Title: Rpl23a, Large ribosomal subunit protein uL23, Mus musculus (entries 1 to 282 of 565)

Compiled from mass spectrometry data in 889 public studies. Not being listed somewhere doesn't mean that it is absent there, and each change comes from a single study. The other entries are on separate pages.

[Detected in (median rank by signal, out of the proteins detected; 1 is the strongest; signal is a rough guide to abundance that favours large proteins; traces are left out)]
* Paneth cells (Mus musculus with Salmonella enterica) — #23 of 4600 (1 study)
* Paneth cells — #31 of 4600 (1 study)
* tenocytes — #37 of 6200 (1 study)
* neuroblastoma tumor — #54 of 8200 (2 studies, 39 to 70)
* lung adenocarcinoma cells — #47 of 5500 (1 study)
* small cell lung cancer cells — #52 of 5700 (1 study)
* paw skin — #59 of 6900 (2 studies, 54 to 64)
* E0771 cells — #56 of 6000 (1 study)
* dorsal root ganglion — #67 of 7900 (3 studies, 54 to 650)
* pancreatic cancer organoids — #57 of 5100 (1 study)
* peritoneal macrophages — #66 of 6800 (1 study)
* Neuro-2a cells — #62 of 5200 (4 studies, 46 to 190)
* MEF cells — #69 of 5100 (1 study)
* Hoxb8 progenitor cells — #74 of 4800 (1 study)
* pluripotent stem cells — #90 of 7000 (1 study)
* peritoneal exudate cells — #81 of 4700 (1 study)
* mini-oocytes — #94 of 6000 (1 study)
* splenic red pulp macrophages — #99 of 6400 (1 study)
* Pfa1 embryonic fibroblasts — #55 of 1900 (1 study)
* bone marrow inflammatory monocytes — #110 of 6700 (1 study)
* IMG microglial cells — #120 of 7700 (2 studies, 47 to 190)
* hematopoietic progenitor cells — #110 of 6600 (1 study)
* cultured microglia — #120 of 7000 (1 study)
* BV-2 cells — #110 of 6000 (5 studies, 56 to 170)
* blood progenitor cells — #130 of 8300 (1 study)
* KP-1 cells — #86 of 3600 (1 study)
* embryonic stem cells — #100 of 4900 (26 studies, middle half 73 to 160)
* natural killer cells — #100 of 4600 (2 studies, 71 to 130)
* Hepa 1-6 cells — #140 of 7800 (1 study)
* CD8+ T cells — #130 of 6500 (15 studies, middle half 86 to 210)
* dentate gyrus — #100 of 3800 (2 studies, 62 to 140)
* B16-F10 cells — #150 of 7400 (1 study)
* CLU177 cells — #110 of 4100 (1 study)
* Pfa1 cells — #110 of 4100 (1 study)
* leukemia stem cells — #140 of 6100 (2 studies, 72 to 200)
* Hoxb8-FL cells — #93 of 2600 (1 study)
* AML12 cells — #120 of 4100 (3 studies, 86 to 210)
* small intestine — #130 of 5200 (3 studies, 100 to 380)
* preCFU-E bone marrow progenitors — #120 of 4400 (1 study)
* alveolar macrophages — #120 of 4000 (1 study)
* LM3 cells — #150 of 5800 (1 study)
* lineage-negative bone marrow cells — #120 of 4000 (1 study)
* reticulocytes — #87 of 2000 (1 study)
* embryonic fibroblasts — #140 of 4800 (26 studies, middle half 80 to 240)
* RAW264.7 cells (Mus musculus with Streptococcus suis) — #100 of 2800 (1 study)
* cecal submucosal edema — #91 of 2100 (1 study)
* granulosa cells — #120 of 3200 (1 study)
* pre-B cells — #110 of 3000 (2 studies, 94 to 130)
* prostate — #120 of 3100 (2 studies, 100 to 130)
* NIH-3T3 cells — #130 of 4100 (10 studies, middle half 100 to 200)
* pancreas — #130 of 4000 (4 studies, 58 to 230)
* forebrain excitatory neurons — #140 of 4700 (1 study)
* 3T3-L1 adipocytes — #120 of 3000 (1 study)
* C2C12 cells — #170 of 6100 (2 studies, 160 to 170)
* RIL-175 cells — #94 of 1900 (1 study)
* KPK cells — #130 of 3700 (1 study)
* cytotoxic T cells — #180 of 6600 (5 studies, 140 to 220)
* naive CD8+ T cells — #150 of 4700 (2 studies, 130 to 180)
* marginal zone B cells — #160 of 4900 (1 study)
* splenic marginal zone B cells — #160 of 4900 (1 study)
* Hoxb8-derived macrophages — #160 of 5100 (2 studies, 85 to 240)
* CD4+ T cells — #180 of 6100 (9 studies, middle half 79 to 290)
* T-cell blasts — #150 of 4100 (1 study)
* blastocyst — #150 of 4200 (5 studies, 53 to 190)
* spermatocytes — #200 of 7000 (1 study)
* activated B cells — #210 of 7800 (2 studies, 130 to 290)
* abscess interface (Mus musculus with Staphylococcus aureus) — #110 of 2200 (1 study)
* gastruloids — #170 of 5000 (1 study)
* head — #180 of 5800 (1 study)
* immortalized bone marrow-derived macrophages — #160 of 4400 (5 studies, 150 to 200)
* adipose tissue — #200 of 6500 (1 study)
* inhibitory forebrain neurons — #150 of 3800 (1 study)
* preMegE bone marrow progenitors — #160 of 4200 (1 study)
* spleen — #200 of 6600 (11 studies, middle half 120 to 330)
* lens — #140 of 3100 (2 studies, 95 to 180)
* γδT17 cells — #190 of 6100 (1 study)
* Ba/F3 cells — #180 of 4900 (3 studies, 170 to 290)
* spermatogonia — #190 of 5900 (2 studies, 160 to 220)
* MutuDC cells — #200 of 6400 (1 study)
* calvarial osteoblasts — #180 of 4800 (1 study)
* mammary tumor cells — #130 of 2800 (2 studies, 120 to 150)
* liver-recruited macrophages — #170 of 4600 (1 study)
* large intestine — #220 of 7300 (1 study)
* bone marrow monocytes — #160 of 4100 (1 study)
* embryonic cerebral cortex — #200 of 6200 (2 studies, 190 to 220)
* pancreatic cancer cells — #220 of 7100 (1 study)
* bone marrow-derived macrophages (Mus musculus with Mycobacterium avium) — #120 of 2100 (1 study)
* activated T cells — #120 of 2300 (1 study)
* BMA3.1A7 cells — #200 of 5500 (1 study)
* cardiac outflow tract — #210 of 6200 (1 study)
* intestinal crypts — #170 of 3800 (2 studies, 160 to 170)
* mast cells — #220 of 6600 (1 study)
* J774A.1 cells — #150 of 3200 (2 studies, 93 to 210)
* Y1 cells — #170 of 3400 (1 study)
* oocytes and preimplantation embryos — #150 of 2600 (1 study)
* cardiac endothelial cells — #140 of 2100 (1 study)
* embryo — #220 of 5400 (2 studies, 160 to 280)
* CT26 cells — #140 of 2100 (1 study)
* bone marrow pro/pre-B cells — #200 of 4200 (1 study)
* fibroblasts — #240 of 6400 (2 studies, 130 to 360)
* tail tendon — #150 of 2300 (1 study)
* RAW264.7 cells — #190 of 3800 (6 studies, 150 to 350)
* neural stem cells — #190 of 3600 (4 studies, 96 to 510)
* retinal progenitor cells — #220 of 4700 (1 study)
* kidney medullary cells — #210 of 4200 (1 study)
* AML cells — #240 of 5600 (1 study)
* bone marrow stromal cells — #93 of 800 (1 study)
* thymus — #290 of 7800 (3 studies, 220 to 320)
* primary myoblasts — #240 of 5000 (2 studies, 170 to 300)
* bone marrow-derived dendritic cells — #180 of 2900 (2 studies, 160 to 210)
* small intestine epithelium — #220 of 4200 (2 studies, 180 to 260)
* pancreatic islets — #260 of 5900 (5 studies, 90 to 670)
* stomach — #300 of 7700 (3 studies, 300 to 400)
* spinal cord macrophages — #320 of 8400 (1 study)
* bone marrow — #180 of 2600 (5 studies, 93 to 260)
* MPC3 cells — #180 of 2500 (1 study)
* intestinal epithelial cells — #300 of 7300 (1 study)
* LSK hematopoietic stem and progenitor cells — #140 of 1500 (1 study)
* hippocampal CA pyramidal cell layer — #220 of 3800 (1 study)
* muscle stem cells — #280 of 5900 (2 studies, 94 to 460)
* EpH4 cells — #160 of 1800 (1 study)
* round spermatids — #290 of 6100 (2 studies)
* lung tumor-derived cells — #160 of 1800 (1 study)
* neocortex — #270 of 5100 (1 study)
* C2C12 myoblasts — #160 of 1700 (1 study)
* kidney abscess (Mus musculus with Staphylococcus aureus) — #180 of 2100 (1 study)
* GT1-7 cells — #230 of 3700 (1 study)
* colon crypt stem cells — #150 of 1600 (1 study)
* CGR8 cells — #300 of 6000 (1 study)
* cortical GFP-negative cells — #240 of 3900 (2 studies, 220 to 270)
* osteoclasts — #230 of 3400 (1 study)
* kidney cortex — #170 of 1800 (1 study)
* embryo head — #340 of 7400 (1 study)
* intestinal crypt (Paneth cell-enriched) — #130 of 1000 (1 study)
* cortical projection neurons — #150 of 1400 (1 study)
* Th17 cells — #270 of 4600 (2 studies, 140 to 410)
* mIMCD-3 cells — #290 of 5100 (2 studies, 240 to 340)
* forepaw — #240 of 3500 (1 study)
* sublingual gland — #250 of 3900 (1 study)
* colon epithelial cells — #280 of 4700 (5 studies, 170 to 550)
* fetal liver HSPCs — #250 of 3800 (1 study)
* MIN6 cells — #310 of 5600 (2 studies, 170 to 450)
* thoracic aorta — #370 of 7900 (1 study)
* bEnd.3 cells — #300 of 5300 (2 studies, 200 to 400)
* skin — #210 of 2600 (3 studies, 190 to 440)
* reprogrammed hepatocytes — #260 of 3800 (1 study)
* ovary — #350 of 6900 (2 studies, 240 to 450)
* hematopoietic stem cells — #170 of 1500 (3 studies, 110 to 320)
* activated splenocytes — #310 of 5000 (1 study)
* neural progenitor cells — #210 of 2400 (3 studies, 87 to 240)
* spleen B cells — #340 of 5900 (2 studies, 270 to 410)
* colon epithelium (Mus musculus with Citrobacter rodentium) — #350 of 6300 (1 study)
* muscle-tendon junction — #260 of 3400 (1 study)
* intestinal organoids — #300 of 4600 (3 studies, 220 to 320)
* submandibular gland — #280 of 3900 (1 study)
* back skin — #270 of 3600 (1 study)
* J774A.1 cells (Mus musculus with Mycobacterium smegmatis) — #94 of 430 (1 study)
* dentate gyrus granule cell layer — #280 of 3700 (1 study)
* skin fibroblasts — #340 of 5400 (1 study)
* Renca cells — #140 of 920 (1 study)
* morula — #230 of 2400 (4 studies, 200 to 1000)
* colon absorptive progenitor cells — #190 of 1600 (1 study)
* orthotopic ovarian tumor — #140 of 930 (1 study)
* muscle satellite cells — #250 of 2700 (1 study)
* immortalized macrophages — #280 of 3400 (2 studies, 240 to 330)
* gonadal adipose tissue — #380 of 6400 (1 study)
* NCU10K cells — #300 of 3600 (1 study)
* hippocampal neurons — #420 of 7300 (2 studies, 390 to 460)
* glomeruli — #490 of 9700 (1 study)
* hepatoma cells — #460 of 8600 (1 study)
* splenic CD4+ T cells — #210 of 1700 (1 study)
* T cells — #360 of 5100 (4 studies, 63 to 500)
* olfactory bulb — #300 of 3600 (3 studies, 280 to 1900)
* late 1-cell embryo — #370 of 5200 (2 studies, 330 to 400)
* ileum — #310 of 3600 (2 studies, 300 to 310)
* proximal colon — #390 of 5900 (1 study)
* distal colon — #400 of 6000 (1 study)
* cerebral microvessels — #250 of 2300 (1 study)
* primary neurons — #390 of 5000 (2 studies, 230 to 540)
* iKras PDAC cells — #390 of 5100 (1 study)
* kidney (Mus musculus with Mouse kidney parvovirus) — #250 of 2100 (1 study)
* bone marrow-derived dendritic cells (Mus musculus with Murine coronavirus) — #280 of 2600 (1 study)
* gastric epithelial cells — #370 of 4400 (1 study)
* pelvis — #440 of 6100 (1 study)
* bone marrow neutrophils — #360 of 4000 (3 studies, 190 to 1000)
* MII oocytes — #410 of 5200 (3 studies, 320 to 800)
* podocytes — #420 of 5500 (2 studies, 380 to 460)
* colon enterocytes — #220 of 1500 (1 study)
* hepatocytes — #420 of 5300 (4 studies, 280 to 1400)
* pericytes — #410 of 5000 (1 study)
* microglia — #440 of 5600 (10 studies, middle half 320 to 530)
* full-grown oocytes — #330 of 3200 (2 studies, 230 to 430)
* Hoxb8-derived neutrophils — #370 of 3900 (1 study)
* lung tumor — #420 of 5000 (2 studies, 410 to 430)
* spinal cord stem cell cultures — #420 of 4900 (1 study)
* frontal cortex — #440 of 5400 (2 studies, 270 to 620)
* liver — #410 of 4500 (94 studies, middle half 290 to 580)
* lung neutrophils — #390 of 4000 (2 studies, 290 to 480)
* mesangial cells — #360 of 3500 (1 study)
* induced regulatory T cells — #380 of 3800 (1 study)
* Th2 cells — #520 of 7200 (2 studies, 160 to 880)
* colon secretory progenitor cells — #210 of 1100 (1 study)
* C2C12 myotubes — #380 of 3800 (3 studies, 240 to 400)
* late 2-cell embryo — #460 of 5200 (2 studies, 360 to 550)
* liver sinusoidal endothelial cells — #510 of 6500 (1 study)
* testis — #480 of 5900 (7 studies, 240 to 1100)
* pancreatic epithelial cells — #470 of 5400 (1 study)
* cortical neurons — #450 of 4900 (9 studies, middle half 190 to 800)
* forearm bone — #520 of 6400 (1 study)
* prefrontal cortex — #480 of 5600 (4 studies, 340 to 1000)
* neural retina — #510 of 6200 (2 studies, 310 to 710)
* calvaria — #440 of 4600 (1 study)
* lymph node T cells — #540 of 7000 (1 study)
* preosteoclasts — #490 of 5600 (1 study)
* bone marrow-derived macrophages — #390 of 3600 (13 studies, middle half 200 to 620)
* ear dermis — #290 of 2000 (1 study)
* cancer-associated fibroblasts — #490 of 5500 (1 study)
* MC3T3 cells — #140 of 480 (1 study)
* kidney glomerulus — #620 of 8800 (1 study)
* glomerulus — #430 of 4200 (5 studies, 220 to 530)
* B cells — #520 of 6000 (3 studies, 190 to 680)
* spinal cord neural stem cells — #490 of 5400 (1 study)
* subcutaneous white adipose tissue — #520 of 6100 (3 studies, 420 to 1200)
* brainstem — #480 of 5000 (2 studies, 160 to 790)
* brain endothelial cells — #380 of 3100 (7 studies, 250 to 560)
* glomerular endothelial cells — #440 of 4000 (1 study)
* tear fluid — #250 of 1300 (2 studies, 200 to 300)
* gonadal white adipocytes — #600 of 7600 (1 study)
* 8-cell embryo — #340 of 2400 (3 studies, 300 to 570)
* peritoneal mast cells — #480 of 4700 (1 study)
* colon — #400 of 3300 (12 studies, middle half 310 to 460)
* macrophages — #530 of 5500 (2 studies, 80 to 980)
* germinal vesicle oocytes — #450 of 3800 (2 studies, 440 to 460)
* cecum — #480 of 4200 (1 study)
* midbrain — #520 of 5100 (1 study)
* jejunum — #500 of 4500 (4 studies, 190 to 820)
* lung — #530 of 5000 (21 studies, middle half 390 to 860)
* intestine — #580 of 6000 (4 studies, 320 to 1600)
* primary hepatocytes — #530 of 4900 (2 studies, 320 to 730)
* ML-1 cells — #630 of 7000 (1 study)
* colonic mucus — #300 of 1500 (1 study)
* sciatic nerve — #570 of 5500 (6 studies, 160 to 1500)
* circle of Willis — #490 of 4000 (1 study)
* blood myeloid cells — #610 of 6000 (1 study)
* brown adipose tissue — #520 of 4300 (11 studies, middle half 440 to 630)
* kidney — #580 of 5100 (24 studies, middle half 480 to 780)
* intestinal juice — #160 of 360 (1 study)
* skeletal muscle — #470 of 3200 (14 studies, middle half 320 to 600)
* Purkinje cells — #430 of 2600 (1 study)
* femur — #510 of 3700 (2 studies, 380 to 650)
* epididymal white adipose tissue — #580 of 4800 (5 studies, 350 to 1500)
* cornea — #270 of 1000 (2 studies, 220 to 320)
* blood basophils — #520 of 3700 (1 study)
* quadriceps muscle — #480 of 3100 (3 studies, 450 to 1100)
* left ventricle — #600 of 4800 (5 studies, 520 to 1800)
* astrocytes — #710 of 6800 (2 studies, 630 to 800)
* spinal cord — #500 of 3300 (6 studies, 180 to 930)
* oocytes — #390 of 2000 (8 studies, middle half 340 to 500)
* right ventricle — #620 of 4900 (3 studies, 590 to 1800)
* monocytic MDSCs — #390 of 1900 (1 study)
* extensor digitorum longus muscle — #520 of 3400 (2 studies, 500 to 540)
* colon tuft cells — #260 of 830 (1 study)
* ileum (Mus musculus with Schistosoma mansoni) — #300 of 1100 (1 study)
* back skin dermis — #410 of 1900 (1 study)
* visceral adipose tissue — #760 of 6300 (2 studies, 740 to 780)
* kidney tubules — #740 of 6100 (2 studies, 690 to 790)
* blood plasma — #470 of 2400 (1 study)
* pulmonary artery smooth muscle cells — #450 of 2200 (1 study)
* lung endothelial cells — #290 of 900 (1 study)
* cultured hippocampal neurons — #650 of 4400 (1 study)
* gastrocnemius muscle — #600 of 3800 (4 studies, 320 to 780)
* skeletal muscle fibers — #370 of 1500 (3 studies, 310 to 780)
* striatum — #690 of 4900 (10 studies, middle half 670 to 1000)
* PMJ2-R cells — #190 of 370 (1 study)
* intestinal dendritic cells — #240 of 580 (1 study)
* cerebellum — #680 of 4500 (10 studies, middle half 280 to 940)
* suprachiasmatic nucleus — #390 of 1500 (1 study)
* retina — #620 of 3800 (14 studies, middle half 520 to 990)
* cortical neurons (Mus musculus with West Nile virus) — #720 of 4800 (1 study)
* soleus muscle — #680 of 4200 (7 studies, 420 to 1800)
* cone photoreceptors — #350 of 1100 (1 study)
* periodontal ligament — #220 of 460 (1 study)